== PIP4K2C (Phosphatidylinositol 5-phosphate 4-kinase type-2 gamma) in Macaca fascicularis [A0A2K5WZX0] ==

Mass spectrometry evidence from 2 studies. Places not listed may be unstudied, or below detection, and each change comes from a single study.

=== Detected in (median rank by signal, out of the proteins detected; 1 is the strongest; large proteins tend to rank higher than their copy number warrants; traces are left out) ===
* cerebral cortex  no. 1100 of 5300 (1 study)
* spinal cord  no. 2500 of 5200 (1 study)

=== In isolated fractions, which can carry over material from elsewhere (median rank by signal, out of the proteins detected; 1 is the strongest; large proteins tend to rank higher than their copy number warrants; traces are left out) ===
* cerebral cortex, synaptosomes  no. 2000 of 7900 (1 study)